**ZEAMMB73_Zm00001d013223 Retrovirus-related Pol polyprotein LINE-1, Zea mays**

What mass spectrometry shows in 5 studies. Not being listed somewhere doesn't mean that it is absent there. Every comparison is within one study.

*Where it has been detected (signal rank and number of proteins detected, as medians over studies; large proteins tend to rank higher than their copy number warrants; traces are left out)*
  root | #550 of 1100 (2 studies, 420 to 680)
  leaf | #920 of 1600 (2 studies, 900 to 940)

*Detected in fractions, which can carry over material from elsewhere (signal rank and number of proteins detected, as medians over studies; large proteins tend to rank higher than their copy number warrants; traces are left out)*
  root, soluble fraction | #220 of 1100 (1 study)
  leaf, depleted of abundant proteins | #620 of 2100 (1 study)